# Gallus gallus CZH9orf64 Queuosine salvage protein

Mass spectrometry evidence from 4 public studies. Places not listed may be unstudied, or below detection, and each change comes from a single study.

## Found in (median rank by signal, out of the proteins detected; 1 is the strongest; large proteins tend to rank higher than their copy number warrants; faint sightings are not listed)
* chondrogenic micromass culture [#2500 of 5900 (1 study)]
* midbrain [#2500 of 5800 (1 study)]
* DT40 cells [#3700 of 6100 (1 study)]
* bursa of Fabricius (Gallus gallus with Reticuloendotheliosis virus) [#3700 of 5600 (1 study)]

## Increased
* chondrogenic micromass cultures from chicken embryonic limb bud chondroprogenitor cells; day 15 vs day 1 of chondrogenic culture: 2.1-fold (n=3)
* chondrogenic micromass cultures from chicken embryonic limb bud chondroprogenitor cells; day 6 vs day 1 of chondrogenic culture: 1.5-fold (n=3)